Title: ALDH1A3 (Aldehyde dehydrogenase 1 family member A3) in Bos taurus

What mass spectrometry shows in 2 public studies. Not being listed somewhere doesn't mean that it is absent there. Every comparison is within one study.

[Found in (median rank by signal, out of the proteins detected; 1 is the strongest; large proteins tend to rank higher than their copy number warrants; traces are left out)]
  myoblasts — rank 1400 of 4800 (1 study)
  testis — rank 2500 of 4400 (1 study)

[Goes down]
  conventional differentiation medium vs undifferentiated myoblasts in myoblast medium [primary bovine myoblast lines derived from skeletal muscle and expanded in culture]: 2.2x (n=2)